Title: Danio rerio hnrnpaba, Heterogeneous nuclear ribonucleoprotein A/B [Q6NYU8]

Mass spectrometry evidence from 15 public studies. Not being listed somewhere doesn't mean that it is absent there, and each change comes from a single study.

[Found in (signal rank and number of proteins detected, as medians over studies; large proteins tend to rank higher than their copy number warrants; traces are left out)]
* endothelial cells; #33 of 2000 (1 study)
* PAC2 cells; #110 of 6400 (1 study)
* embryo; #97 of 1500 (3 studies, 91 to 970)
* larval trunk; #200 of 5700 (1 study)
* telencephalon; #180 of 700 (1 study)
* liver; #520 of 5200 (1 study)
* atrium; #560 of 5300 (1 study)
* eye; #330 of 1700 (2 studies, 250 to 400)
* ventricle; #620 of 5000 (1 study)
* tectum and habenula; #240 of 720 (1 study)
* heart atrium; #420 of 830 (1 study)
* sperm; #1200 of 4700 (1 study)
* heart; #580 of 1200 (1 study)
* gastrointestinal tract; #720 of 1700 (1 study)

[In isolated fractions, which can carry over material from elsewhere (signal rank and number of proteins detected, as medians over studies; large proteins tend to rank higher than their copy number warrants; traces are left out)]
* retina photoreceptors, outer segments; #250 of 1000 (1 study)